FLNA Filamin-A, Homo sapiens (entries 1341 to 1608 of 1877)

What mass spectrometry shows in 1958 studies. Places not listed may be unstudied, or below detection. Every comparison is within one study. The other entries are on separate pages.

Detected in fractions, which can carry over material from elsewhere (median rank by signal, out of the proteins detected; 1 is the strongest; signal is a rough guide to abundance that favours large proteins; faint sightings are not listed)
* HEK293 cells, polysome fractions 11-20 | rank 360 of 2300 (1 study)
* RPMI 8226 cells, cell surface | rank 380 of 2600 (2 studies, 170 to 590)
* HEK293 cells, nucleoplasm | rank 460 of 3700 (2 studies, 420 to 500)
* K562 cells, SMA-resistant membranes | rank 200 of 710 (1 study)
* frontal cortex, aggregate-depleted supernatant | rank 300 of 1500 (1 study)
* induced pluripotent stem cells, mitochondria-enriched membranes | rank 450 of 3300 (1 study)
* endometrial tumor, extracellular vesicles | rank 240 of 900 (1 study)
* DOK cells, migrasomes | rank 380 of 2300 (1 study)
* BLaER1 cells, chromatin | rank 550 of 4800 (1 study)
* iPSC-derived cardiomyocytes, culture medium | rank 310 of 1500 (1 study)
* T47D cells, mitochondria | rank 380 of 2100 (1 study)
* fetal cortex cerebroids, soluble ECM fraction | rank 440 of 2800 (1 study)
* BEL-1 cells, cell surface | rank 400 of 2300 (1 study)
* RL95-2 cells, extracellular vesicles | rank 320 of 1400 (1 study)
* MM.1S cells, cell surface | rank 450 of 2900 (1 study)
* HEK293F cells, microsomes | rank 500 of 3500 (1 study)
* lung, extracellular vesicles | rank 360 of 1800 (1 study)
* RT4 cells, amyloid fraction | rank 310 of 1300 (1 study)
* liver, RIPA-insoluble fraction | rank 340 of 1600 (1 study)
* frontal cortex, high-speed pellet | rank 280 of 1100 (1 study)
* coronary artery endothelial cells, nucleus | rank 290 of 1200 (1 study)
* NBL-S cells, plasma membrane | rank 600 of 4800 (1 study)
* ARPE-19 cells, late endosomes | rank 420 of 2400 (1 study)
* HT-1197 cells, amyloid fraction | rank 330 of 1500 (1 study)
* SK-N-AS cells, plasma membrane | rank 610 of 4400 (1 study)
* KU812 cells, RNA-binding proteome | rank 340 of 1400 (1 study)
* amniotic fluid, extracellular vesicles | rank 540 of 3400 (1 study)
* colorectal cancer organoids, culture medium | rank 570 of 3700 (1 study)
* KOPN-8 cells, cell surface | rank 440 of 2100 (1 study)
* iPSC-derived cortical neurons, insoluble fraction | rank 560 of 3200 (1 study)
* HD-MB03 cells, nucleus | rank 460 of 2200 (1 study)
* T128 cells, cell surface | rank 530 of 2800 (1 study)
* PANC-1 cells, cell surface | rank 380 of 1400 (1 study)
* EBV B lymphoblastoid cells, cell surface | rank 530 of 2700 (1 study)
* NLF cells, plasma membrane | rank 670 of 4300 (1 study)
* SK-BR-3 cells, membranes | rank 510 of 2500 (1 study)
* liver, microsomes | rank 650 of 3800 (1 study)
* REH cells, cell surface | rank 500 of 2300 (1 study)
* HAP1 cells, mitochondria | rank 560 of 2700 (1 study)
* SUP-B15 cells, cell surface | rank 530 of 2300 (1 study)
* RS4;11 cells, cell surface | rank 560 of 2600 (1 study)
* K562 cells, mitochondria | rank 620 of 3100 (1 study)
* lung adenocarcinoma cell lines, membranes | rank 520 of 2200 (1 study)
* HEK293T cells, gel filtration complex fractions | rank 450 of 1500 (1 study)
* SH-SY5Y cells, plasma membrane | rank 780 of 4600 (1 study)
* liver, RIPA-soluble fraction | rank 580 of 2200 (1 study)
* iPSC-derived motor neurons, synaptosomes | rank 720 of 3300 (1 study)
* cerebral cortex, synaptoneurosomes | rank 910 of 5400 (1 study)
* HEK293T cells, mitochondria | rank 660 of 2800 (1 study)
* rhabdomyosarcoma cells, membranes | rank 840 of 4500 (1 study)
* HEK293F cells, cytosol | rank 680 of 2900 (1 study)
* NB-EBC1 cells, plasma membrane | rank 980 of 5000 (1 study)
* SH-SY5Y cells, cell surface | rank 670 of 2300 (1 study)
* HEK293 cells, polysome fractions 9-10 | rank 800 of 2900 (1 study)
* neuroblastoma xenograft, plasma membrane | rank 1100 of 4300 (1 study)
* SK-N-BE(2)-C cells, plasma membrane | rank 1200 of 4900 (1 study)
* NGP cells, plasma membrane | rank 1600 of 5500 (1 study)

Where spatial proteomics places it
* plasma membrane (UniProt gives cytoplasm and cell cortex) | MRC-5 cells, fibroblasts, HFFF2 cells
* cytosol, including cytoskeleton | HCC827 cells, MCF7 cells, U251 cells

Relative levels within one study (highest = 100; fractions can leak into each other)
* thyroid cancer cells 100, kidney cancer cell lines 88, central nervous system cancer cell lines 77, biliary tract cancer cell lines 59, down to prostate cancer cell lines 15
* PC-3 cells 100, ABC-1 cells 84, RERF-LC-KJ cells 11
* BT-549 cells 100, HCC1954 cells 95, MCF7 cells 83, HCC70 cells 72, down to SK-BR-3 cells 34
* BT-20 cells 100, SUM149PT cells 86, HCC1143 cells 80, HCC38 cells 72, down to T47D cells 30
* BT-549 cells 100, MDA-MB-468 cells 68, MDA-MB-231 cells 50, MDA-MB-453 cells 44, down to SUM185PE cells 31
* MDA-MB-453 cells 100, BT-549 cells 98, MDA-MB-468 cells 93, MDA-MB-231 cells 80, down to HCC1937 cells 50
* BxPC-3 cells 100, HPNE cells 96, PANC-1 cells 14
* neural progenitor cells 100, induced pluripotent stem cells 98, cortical neurons 5
* hepatic stellate cells 100, liver sinusoidal endothelial cells 28, Kupffer cells 23, hepatocytes 1
* foreskin fibroblasts 100, induced pluripotent stem cells 34, embryoid bodies 34
* induced pluripotent stem cells 100, RKO cells 81, HT-29 cells 47
* foreskin fibroblasts 100, embryoid bodies 58, embryonic stem cells 55
* TOM-1 cells cell surface 100, SEM cells cell surface 55, BV-173 cells cell surface 54, BEL-1 cells cell surface 34, down to RS4;11 cells cell surface 26
* U-937 cells 100, PL-21 cells 86, ML-2 cells 73, MOLM-13 cells 70, down to Kasumi-1 cells 12
* RPMI-7951 cells 100, SK-MEL-3 cells 73, G-361 cells 53, A375 cells 36, down to SH-4 cells 7
* CCRF-HSB-2 cells 100, Jurkat cells 75, A3 cells 45, MOLT-13 cells 40, down to COG-LL-394h cells 5
* CCRF-HSB-2 cells 100, TALL-104 cells 78, PEER cells 75, A3 cells 74, down to MN-60 cells 25
* MDA-MB-453 cells extracellular vesicles 100, MDA-MB-231 cells extracellular vesicles 31, MCF7 cells extracellular vesicles 22, ZR-75 cells extracellular vesicles 17
* KYSE-270 cells 100, SU.86.86 cells 68, COR-L24 cells 21, TT cells 15
* Hs 766T cells 100, PL45 cells 45, AsPC-1 cells 27, MIA PaCa-2 cells 21
* foreskin fibroblasts 100, embryonic stem cells 37, 2102Ep cells 36
* lateral ganglionic eminence 100, dorsal subventricular zone 97, medial ganglionic eminence 72, cerebellar white matter 43, down to subplate 5
* PNT2 cells membranes 100, Caco-2 cells membranes 46, SK-BR-3 cells membranes 12
* HFE cells 100, MKN cells 8, NUGC cells 2
* fractions of trophectoderm stem cells: whole 100, extracellular vesicles 49, nanovesicles 37
* CAL-33 cells 100, SK-N-AS cells 93, Jurkat cells 42, HEK293T cells 22
* stromal vascular fraction 100, white adipose tissue 95, adipocytes 48
* RPE1 cells 100, U2OS cells 54, HCT116 cells 21, HEK293T cells 11
* SNU-387 cells 100, HLF cells 53, SNU-182 cells 48, PH5CH hepatocytes 33, down to PLC/PRF/5 cells 9
* MCF7 cells 100, NCI-H1975 cells 97, SK-MEL-147 cells 81, LPS141 cells 78, down to Jurkat cells 24
* U266 cells extracellular vesicles 100, H929 cells extracellular vesicles 81, MM.1S cells extracellular vesicles 9
* cancer-associated fibroblasts culture medium 100, colorectal cancer cell lines culture medium 54, lung cancer cell lines culture medium 39, pancreatic cancer cell lines culture medium 37
* SW1990 cells 100, Panc 10.05 cells 31, HPAC cells 23, PANC-1 cells 17, down to MIA PaCa-2 cells 14
* GAMG cells 100, A549 cells 68, U2OS cells 46, MCF7 cells 20, down to LNCaP cells 3
* SNU-387 cells 100, HLF cells 53, SNU-182 cells 48, PH5CH cells 33, down to PLC/PRF/5 cells 9
* NCI-H1975 cells culture medium 100, NCI-H23 cells culture medium 66, NCI-H1437 cells culture medium 36
* GIN31 cells 100, GIN8 cells 60, astrocytes 47, GIN28 cells 40
* pancreatic stellate cells 100, PANC-1 and stellate cell co-culture 53, PANC-1 cells 35
* pancreatic stellate cells 100, PANC-1 and stellate cell co-culture 44, PANC-1 cells 29
* SK-OV-3 cells 100, KURAMOCHI cells 80, NIH:OVCAR-3 cells 41, JHOC-5 cells 37, down to A2780 cells 10
* gastric tumor stroma 100, gastric tumor tissue immune cells 11, gastric tumor tissue 3
* MCF-12F cells mitochondria 100, MDA-MB-231 cells mitochondria 25, T47D cells mitochondria 2
* MOLM-16 cells 100, K562 cells 61, NOMO-1 cells 20
* BT-549 cells 100, MDA-MB-231 cells 63, MCF10A cells 39
* fractions of aorta: anion exchange early peak 100, anion exchange late peak 88, whole extract 48
* fractions of aorta: anion exchange late peak 100, heparin cation exchange peak 97, whole extract 46

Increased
* CR-1-31-B (10 nM, 36 h) vs DMSO — human A375 melanoma cells — 1.9x (n=4)
* actinomycin D + nutlin-3a vs untreated — human A549 lung carcinoma cells (lysate) — 1.5x (n=3)
* TGF-β1 (2 ng/ml, days 7-13) vs untreated, both at day 13 — primary human alveolar type 2 epithelial cells cultured in decellularized human lung slices (newly synthesized proteins) — 1.6x (n=4)
* term vs second trimester gestation — extracellular vesicles isolated from human amniotic fluid — 5.4x (n=6)
* osteogenic induction for 14 days vs growth medium (day 0), mock control cells — human ASC/TERT1 adipose-derived mesenchymal stem cells carrying an empty vector — 2.5x (n=3)
* osteogenic induction for 14 days vs growth medium (day 0), control shRNA cells — human ASC/TERT1 adipose-derived mesenchymal stem cells carrying a control shRNA vector — 2.3x (n=3)
* 24 h after induction vs uninduced, both DMSO vehicle — chromatin fraction of human BLaER1 cells — 2.4x (n=3)
* activated platelet-rich plasma vs platelet-poor plasma — blood plasma fractions of elderly patients after depletion of abundant proteins — 45x (n=32)
* 3 months after liposomal amphotericin B treatment vs active disease before treatment — plasma-derived extracellular vesicles from patients with visceral leishmaniasis — 2x (n=3, technical repeats)
* serum vs plasma — blood serum from human donors vs blood plasma from human donors — 1.6x (n=72)
* BT-549 triple-negative breast cancer cells vs non-tumorigenic MCF-10A cells — human BT-549 breast cancer cells vs human MCF-10A breast epithelial cells — 2.6x (n=9)
* RS-35d (20 µM, 24 h) vs DMSO vehicle — human BxPC-3 pancreatic ductal adenocarcinoma cells — 1.5x (n=3)
* SARS-CoV-2 infection (24 h) vs mock — human Calu-3 cells — 1.5x (n=3)
* hESC-macrophage engraftment vs no macrophages, day 14 — engineered cardiac microtissues from human embryonic stem cell-derived cardiomyocytes and fibroblasts — 1.6x (n=9)
* 0.1% blood spike-in vs no blood — cerebrospinal fluid from human donors — 2.9x (n=4)
* 1% blood spike-in vs no blood — cerebrospinal fluid from human donors — 6.8x (n=4)
* subarachnoid hemorrhage vs control — cerebrospinal fluid from human patients — 2.4x (n=4)
* colorectal cancer vs adenoma — colorectal carcinoma tissue vs colorectal adenoma tissue — 2.3x (n=30)
* p62 knockdown vs control shRNA — cultured human cancer cells carrying mutant p53 R273H — 1.5x (n=2)
* p53 and p62 double knockdown vs control shRNA — cultured human cancer cells carrying mutant p53 R273H — 1.6x (n=2)
* active eosinophilic esophagitis vs controls without active disease — esophageal biopsies from people — 1.7x (n=15)
* Barrett's esophagus vs normal esophagus — esophageal biopsies from humans — 4.6x (n=5)
* eosinophilic esophagitis vs healthy control — esophageal epithelial biopsies from adults — 1.7x (n=10)
* STIL vs FOXJ1-negative epithelium — laser-microdissected epithelial cells from human fallopian tube lesions and high-grade serous carcinoma — 1.6x (n=8)
* invasive carcinoma vs FOXJ1-negative epithelium — laser-microdissected epithelial cells from human fallopian tube lesions and high-grade serous carcinoma — 1.6x (n=6)
* C9ORF72 frontotemporal dementia vs control — synaptosomes from postmortem human frontal cortex — 1.6x (n=10)
* USP18 knockout vs wild type, both treated with IFN — human HAP1 cells — 1.6x (n=3)
* TGFB1 (10 ng/mL, 48 h) vs untreated — human HCCLM3 hepatocellular carcinoma cells — 1.7x (n=3)
* MRPS31 knockout vs wild type — human HEK293 cells — 1.8x (n=4)
* GTPBP8 knockout vs wild type — mitochondria isolated from human HEK293 cells — 2.6x (n=3)
* COX6B1 knockout vs wild type — human HEK293 cells — 1.8x (n=3)
* ATP5F1B knockout vs wild type — human HEK293 cells — 5.1x (n=3)
* SDHA knockout vs control — human HEK293 cells — 4.2x (n=3)
* chronic heat stress 39 °C for 4 days vs 37 °C, Hsp90α knockout — human HEK293T cells — 1.7x (n=3)
* high-dose deoxynivalenol vs DMSO vehicle — differentiated human HepaRG hepatocyte-like cells — 1.8x (n=4)
* vaccinia virus infection (18 h) vs mock — human HFFF-TERT fibroblasts, cell-surface glycoprotein enrichment — 1.4x (n=2)
* 25 µM mitragynine (24 h) vs DMSO vehicle — human HT-29 colorectal adenocarcinoma cells — 2x (n=5)
* ATG12 knockout vs wild type — human H9 embryonic stem cell-derived induced neurons at day 20 of differentiation — 1.3x (n=4)
* lesional psoriasis skin vs healthy control skin — laser-microdissected inner epidermis (excluding stratum corneum) of human skin biopsies — 1.5x (n=8)
* pro-fibrotic conditions (no bFGF, higher seeding density) vs control (bFGF) — decellularized extracellular matrix deposited by iPSC-derived cardiac fibroblasts — 4.5x (n=3)
* iPSC-derived endothelial cells (day 21) vs undifferentiated iPSCs — human iPSC-derived endothelial cells vs human induced pluripotent stem cells — 2.4x (n=3)
* day 17 of differentiation vs day 0 — human induced pluripotent stem cells differentiated into keratinocytes in culture — 1.6x (n=5)
* MYLIP knockdown vs non-targeting control — lysosomes isolated by Lyso-IP from human K562 CRISPRi cells (total lysosomal extract) — 1.3x (n=3)
* day 34 vs day 22 of differentiation — kidney organoids differentiated from human induced pluripotent stem cells — 2.1x (n=3)
* lymphocyte-rich hepatocellular carcinoma vs adjacent normal tissue — formalin-fixed paraffin-embedded liver tissue from patients with hepatocellular carcinoma — 1.6x (n=13)
* severe alcohol-related hepatitis vs healthy liver — RIPA-soluble protein fraction of human liver tissue — 6.4x (n=11)
* alcohol-related cirrhosis vs healthy liver — RIPA-soluble protein fraction of human liver tissue — 4.7x (n=11)
* severe alcohol-related hepatitis vs healthy liver — RIPA-insoluble protein fraction of human liver tissue — 2.3x (n=11)
* 10 nM R1881 vs ethanol vehicle — human LNCaP cells grown in charcoal-stripped serum medium — 1.6x (n=3)
* squamous cell carcinoma vs adenocarcinoma — early-stage non-small cell lung cancer tumours — 1.3x (n=32)
* M2 macrophages vs monocytes — monocyte-derived myeloid cells from healthy human blood donors vs monocytes from healthy human blood donors — 1.7x (n=3)
* TGF-β1 (10 days) vs untreated — human MCF10A cells — 1.8x (n=2)
* FGF2 (24 h) vs control — human MCF-7 breast cancer cells — 3.5x (n=3)
* FGF4 (24 h) vs control — human MCF-7 breast cancer cells — 3.2x (n=3)
* long-term estrogen-deprived (LTED) vs parental, both serum-starved and unstimulated — human MCF7 breast cancer cells — 9.2x (n=3)
* tamoxifen-resistant (TAMR) vs parental, both serum-starved and unstimulated — human MCF7 breast cancer cells — 6.1x (n=3)
* long-term estrogen-deprived (LTED) cells in their own estrogen-free medium vs parental cells in normal medium — human MCF7 breast cancer cells — 8x (n=3)
* tamoxifen-resistant (TAMR) cells with 4-hydroxytamoxifen vs parental cells in normal medium — human MCF7 breast cancer cells — 3.4x (n=3)
* long-term estrogen deprivation vs parental regular medium — human MCF7 breast cancer cells — 6.2x (n=3)
* MDA-MB-231 triple-negative breast cancer cells vs non-tumorigenic MCF-10A cells — human MDA-MB-231 breast cancer cells vs human MCF-10A breast epithelial cells — 1.6x (n=9)
* radioresistant vs parental (radiosensitive) — human MDA-MB-231 triple-negative breast cancer cells — 1.8x (n=3)
* 3 nM carfilzomib (16 h) vs DMSO — human OPM2 multiple myeloma cells — 1.8x (n=3)
* Dupuytren's cord vs normal palmar fascia — human palmar fascia tissue explants — 7.2x (n=4)
* pancreatic ductal adenocarcinoma vs normal — formalin-fixed paraffin-embedded pancreas tissue from people — 8.3x (n=9)
* PC3 prostate cancer cells vs benign RWPE-1 cells, both in MEM — human PC3 prostate cancer cells vs human RWPE-1 benign prostate epithelial cells — 2.7x (n=3)
* signet ring carcinoma cells vs non-cancerous epithelial cells — laser-microdissected cells from formalin-fixed prostate tissue of a patient with signet ring cell carcinoma — 2.2x (n=3)
* day 3 vs day 0 of neuronal induction, 2D culture — human ReNcell neural stem cells differentiated into neurons — 1.4x (n=2)
* day 8 vs day 0 of neuronal induction, 2D culture — human ReNcell neural stem cells differentiated into neurons — 1.8x (n=2)
* day 18 vs day 0 of neuronal induction, 2D culture — human ReNcell neural stem cells differentiated into neurons — 1.7x (n=2)
* 48 h after enzymatic dissociation vs undissociated monolayer — human induced pluripotent stem cell-derived retinal pigment epithelium monolayers — 1.3x (n=3)
* CTCF degradation by IAA (48 h) vs untreated — human SEM B-cell acute lymphoblastic leukemia cells carrying an auxin-inducible degron on CTCF — 1.4x (n=3)
* leiomyosarcoma vs undifferentiated pleomorphic sarcoma — formalin-fixed paraffin-embedded soft tissue sarcoma tumours from patients — 4.9x (n=10)
* MZ1-resistant vs parental — human SUM159 breast cancer cells — 2.8x (n=4)
* BAP1 overexpression vs control, after syncytiotrophoblast differentiation — syncytiotrophoblasts differentiated in culture from human trophoblast stem cells — 1.8x (n=3)
* semantic dementia vs non-demented controls — laser-microdissected grey matter of temporal cortex from human post-mortem brain — 2.2x (n=22)
* early-onset Alzheimer's disease vs age-matched cognitively unimpaired younger controls — post-mortem middle temporal lobe grey matter from human donors — 1.6x (n=11)
* late-onset Alzheimer's disease vs age-matched cognitively unimpaired older controls — post-mortem middle temporal lobe grey matter from human donors — 1.5x (n=31)
* MVA infection (12 h) vs mock-infected (12 h) — PMA-differentiated human THP-1 macrophages — 3.3x (n=2)
* MVA infection with cytosine arabinoside (12 h) vs mock-infected (12 h) — PMA-differentiated human THP-1 macrophages — 5.1x (n=2)
* PMA-differentiated M0 macrophages vs undifferentiated THP-1 monocytes — PMA-differentiated human THP-1 macrophages vs human THP-1 cells — 2.8x (n=3)
* U266 EVs vs MM.1s EVs — extracellular vesicles from human U266 multiple myeloma cells vs extracellular vesicles from human MM.1s multiple myeloma cells — 11x (n=3)
* reconditioning with whole blood vs decellularized — tissue-engineered human veins — 1.5x (n=15)
* MS chronic inactive lesion vs control white matter — laser-microdissected formalin-fixed post-mortem human brain tissue — 12x (n=3)

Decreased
* 22Rv1 prostate cancer cells vs benign RWPE-1 cells, both in MEM — human 22Rv1 prostate cancer cells vs human RWPE-1 benign prostate epithelial cells — 4x (n=3)
* 3D spheroid culture vs 2D monolayer culture — human A2780 ovarian cancer cells — 6.6x (n=3)
* adrenocortical tumour vs normal adrenal tissue — adrenal gland tissue from children — 2.5x (n=32)
* SARS-CoV-2 infection vs mock — primary human brain astrocytes cultured from healthy cortical tissue — 1.5x (n=3)
* HIV-1 and SARS-CoV-2 co-infection vs mock — primary human brain astrocytes cultured from healthy cortical tissue — 1.5x (n=3)
* EBV infection (2 days) vs uninfected — primary B cells isolated from human peripheral blood and cultured — 1.6x (n=3)
* EBV infection (4 days) vs uninfected — primary B cells isolated from human peripheral blood and cultured — 1.5x (n=3)
* EBV infection (7 days) vs uninfected — primary B cells isolated from human peripheral blood and cultured — 1.5x (n=3)
* EBV infection (14 days) vs uninfected — primary B cells isolated from human peripheral blood and cultured — 1.7x (n=3)
* EBV infection (28 days) vs uninfected — primary B cells isolated from human peripheral blood and cultured — 1.6x (n=3)
* 7 days storage vs immediate processing, citrate tube — large extracellular vesicles isolated from blood plasma of healthy adults — 2.3x (n=3)
* complicated lesion vs healthy artery — human carotid artery tissue — 6.5x (n=5)
* day 25 vs day 0 of differentiation — human cerebral organoids derived from stem cells — 1.5x (n=4)
* day 43 vs day 0 of differentiation — human cerebral organoids derived from stem cells — 1.5x (n=4)
* day 70 vs day 0 of differentiation — human cerebral organoids derived from stem cells — 1.7x (n=4)
* day 120 vs day 0 of differentiation — human cerebral organoids derived from stem cells — 1.8x (n=4)
* 48 h after BCR stimulation vs before stimulation — primary chronic lymphocytic leukemia B cells from peripheral blood of patients, cultured ex vivo — 4.9x (n=6)
* 96 h after BCR stimulation vs before stimulation — primary chronic lymphocytic leukemia B cells from peripheral blood of patients, cultured ex vivo — 4.4x (n=6)
* primary colorectal cancer tumour vs normal colon tissue — formalin-fixed paraffin-embedded tissue from colorectal cancer patients — 1.9x (n=16)
* colorectal cancer tumor vs adjacent normal tissue — colon tissue from colorectal cancer patients — 2x (n=45)
* differentiated cells vs stem cells — differentiated epithelial cells of human colon organoids grown in vitro vs stem cells of human colon organoids grown in vitro — 2.4x (n=3)
* wild-type anastellin (30 µM, 24 h) vs untreated — conditioned basal media from primary human coronary artery smooth muscle cells — 1.7x (n=3)
* neurons vs neural progenitor cells — cortical neurons differentiated from human induced pluripotent stem cells vs neural progenitor cells differentiated from human induced pluripotent stem cells — 14x (n=6)
* cortical organoids (IDMA medium) vs undifferentiated iPSCs — 10-week cortical organoids differentiated from human induced pluripotent stem cells vs human induced pluripotent stem cells (UCLiOO017-A-1 line) — 11x (n=3)
* cortical organoids (BrainPhys medium) vs undifferentiated iPSCs — 10-week cortical organoids differentiated from human induced pluripotent stem cells vs human induced pluripotent stem cells (UCLiOO017-A-1 line) — 17x (n=3)
* conversion into adipocyte-like cells vs non-converted fibroblasts — normal human dermal fibroblasts cultured in vitro — 1.6x (n=6)
* 14 days of differentiation (PBS) vs undifferentiated — human neural stem cells differentiated in culture for 14 days vs human neural stem cells in culture — 2.9x (n=3)
* 30 days of differentiation vs undifferentiated stem cells — human neocortex-derived neuroepithelial stem cell cultures — 3.1x (n=3)
* 60 days of differentiation vs undifferentiated stem cells — human neocortex-derived neuroepithelial stem cell cultures — 2.7x (n=3)
* 90 days of differentiation vs undifferentiated stem cells — human neocortex-derived neuroepithelial stem cell cultures — 3.6x (n=3)
* 120 days of differentiation vs undifferentiated stem cells — human neocortex-derived neuroepithelial stem cell cultures — 2x (n=2)
* rosiglitazone vs solvent control — adipocytes differentiated in culture from stromal vascular fraction cells of human subcutaneous adipose tissue — 2.1x (n=7)
* filaggrin shRNA knockdown vs scrambled shRNA control — human HaCaT keratinocyte cells transduced with lentiviral shRNA — 1.8x (n=4)
* cysteine-free medium vs complete medium (24 h) — human HEK293T cells — 1.9x (n=4)
* LYSET knockout vs wild type — lysosomes purified from human HEK293T cells — 1.5x (n=3)
* day 11 vs day 7 of culture — human hematopoietic stem cells cultured ex vivo — 2.5x (n=4)
* day 12 of HC3X differentiation vs day 0 undifferentiated — human induced pluripotent stem cells undergoing hepatogenic differentiation — 2.1x (n=4)
* day 20 of HC3X differentiation vs day 0 undifferentiated — human induced pluripotent stem cells undergoing hepatogenic differentiation — 3.1x (n=4)
* HCMV infection (48 h) vs mock, in wild-type cells — human HFF-1 foreskin fibroblasts — 1.6x (n=4)
* HCMV infection (72 h) vs mock, in wild-type cells — human HFF-1 foreskin fibroblasts — 2.1x (n=4)
* HCMV infection (72 h) vs mock, in ZAP knockout cells — human HFF-1 foreskin fibroblasts — 1.8x (n=4)
* Torin2 (24 h) vs DMSO — human HMC3 microglial cells — 1.5x (n=3)
* poliovirus (4 h) vs mock — polysomes isolated from human Huh7 cells — 1.6x (n=3)
* Ngn2-induced neurons (18 days) vs hiPSCs — human hiPSC-derived Ngn2-induced neurons vs human hiPSCs — 4.1x (n=2)
* differentiation time point 10 vs time point 1 — human iPSC-derived NGN2-induced glutamatergic neurons — 2.4x (n=2)
* day 4 vs day 0 of neuronal differentiation — H9 human embryonic stem cells differentiating into induced neurons by NGN2 induction — 1.6x (n=2)
* day 6 vs day 0 of neuronal differentiation — H9 human embryonic stem cells differentiating into induced neurons by NGN2 induction — 2.1x (n=2)
* day 8 vs day 0 of neuronal differentiation — H9 human embryonic stem cells differentiating into induced neurons by NGN2 induction — 3.5x (n=2)
* day 10 vs day 0 of neuronal differentiation — H9 human embryonic stem cells differentiating into induced neurons by NGN2 induction — 7x (n=2)
* day 12 vs day 0 of neuronal differentiation — H9 human embryonic stem cells differentiating into induced neurons by NGN2 induction — 10x (n=2)
* 9 days of differentiation vs undifferentiated iPSCs — human iPSC-derived NGN2-induced glial-free excitatory neurons (igNeurons) differentiated from iPSCs — 21x (n=3)
* day 15 vs day 9 of differentiation — human iPSC-derived NGN2-induced glial-free excitatory neurons (igNeurons) differentiated from iPSCs — 1.7x (n=3)
* day 40 neurons vs undifferentiated iPSCs — human iPSC-derived NGN2-induced glial-free excitatory neurons (igNeurons) differentiated from iPSCs — 74x (n=3)
* day 7 of neuronal induction vs undifferentiated iPSCs — human iPSC-derived cells carrying doxycycline-inducible NGN2, cultured feeder-free — 23x (n=3)
* day 14 of neuronal induction vs undifferentiated iPSCs — human iPSC-derived cells carrying doxycycline-inducible NGN2, cultured feeder-free — 10x (n=3)
* iPSC 201B7 vs parental dermal fibroblasts — human induced pluripotent stem cells 201B7 vs human dermal fibroblasts HDF1388 in culture — 2.9x (n=3)
* aneurysm tissue without thrombus vs control aorta — infrarenal abdominal aorta tissue from human adults — 6x (n=5)
* day 60 vs day 5 of maturation, wild type — human iPSC-derived cardiomyocytes — 2x (n=3)
* day 3 of neuronal differentiation vs undifferentiated iPSCs — human KOLF2.1J iPSCs differentiated into neurons in culture — 1.9x (n=5)
* day 7 of neuronal differentiation vs undifferentiated iPSCs — human KOLF2.1J iPSCs differentiated into neurons in culture — 4.5x (n=5)
* day 10 of neuronal differentiation vs undifferentiated iPSCs — human KOLF2.1J iPSCs differentiated into neurons in culture — 6.5x (n=5)
* day 14 of neuronal differentiation vs undifferentiated iPSCs — human KOLF2.1J iPSCs differentiated into neurons in culture — 9.6x (n=5); this study has 2 more such comparisons
* day 3 vs day 0 of doxycycline-induced NGN3 differentiation — human NGN3-inducible iPSC-derived neurons (NGN3m line) differentiated in culture — 4.4x (n=3)
* day 5 vs day 0 of doxycycline-induced NGN3 differentiation — human NGN3-inducible iPSC-derived neurons (NGN3m line) differentiated in culture — 7.5x (n=3)
* day 5 vs day 3 of doxycycline-induced NGN3 differentiation — human NGN3-inducible iPSC-derived neurons (NGN3m line) differentiated in culture — 1.7x (n=3)
* basal-out suspension culture vs Matrigel culture, both in differentiation medium for 6 days — human jejunal enteroids derived from adult stem cells — 5x (n=4)
* apical-out suspension culture vs Matrigel culture, both in differentiation medium for 6 days — human jejunal enteroids derived from adult stem cells — 1.6x (n=4)
* chronic BRAF-inhibitor resistant vs parental, both DMSO-treated — human K029A melanoma cells — 1.4x (n=3)
* ATP6V1E1 knockdown vs non-targeting control — lysosomes isolated by Lyso-IP from human K562 CRISPRi cells (total lysosomal extract) — 2.7x (n=3)
* differentiation day 3 (72 h) vs proliferating myoblasts (day -1) — immortalized human KM155C25 skeletal muscle satellite cells — 1.6x (n=3)
* differentiation day 4 (96 h) vs proliferating myoblasts (day -1) — immortalized human KM155C25 skeletal muscle satellite cells — 1.8x (n=3)
* RUNX1 depletion vs control — RNA-crosslinked protein interphase (OOPS) from human KU812 cells — 1.9x (n=3)
* hepatocellular carcinoma vs intrahepatic cholangiocarcinoma on normal liver — fresh-frozen tumour tissue from patients with liver or bile duct cancers — 5.4x (n=6)
* liver metastasis vs normal adjacent colon mucosa — liver tissue of patients with metastatic colorectal cancer vs colon tissue of patients with metastatic colorectal cancer — 2.8x (n=4)
* LNCaP prostate cancer cells vs benign RWPE-1 cells, both in MEM — human LNCaP prostate cancer cells vs human RWPE-1 benign prostate epithelial cells — 2.6x (n=3)
* lung adenocarcinoma vs matched adjacent normal lung — surgically resected lung tissue from lung adenocarcinoma patients — 1.5x (n=22)
* ovariectomy with vehicle vs intact mice with vehicle — MM134 human lobular carcinoma cell xenograft tumours grown intraductally in mouse mammary glands — 1.9x (n=5)
* co-culture with neural progenitor cells vs spheroids alone — human MCF-7 breast cancer cells FACS-sorted from 3D spheroids — 2x (n=4)
* STARD7 shRNA knockdown vs control shRNA — human MCF7 breast cancer cells — 1.8x (n=3)
* CD44 siRNA knockdown vs control — human MDA-MB-231 breast cancer cells — 1.4x (n=3)